# HAUS augmin-like complex, subunit 4 (Haus4), Rattus norvegicus

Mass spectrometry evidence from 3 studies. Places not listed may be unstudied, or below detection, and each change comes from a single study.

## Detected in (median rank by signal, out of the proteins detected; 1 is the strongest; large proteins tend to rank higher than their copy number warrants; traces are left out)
cultured neuronal cells | no. 340 of 6300 (1 study)
INS-1 cells | no. 2100 of 5000 (1 study)
heart primordium | no. 3700 of 7200 (1 study)
primitive heart tube | no. 3800 of 7100 (1 study)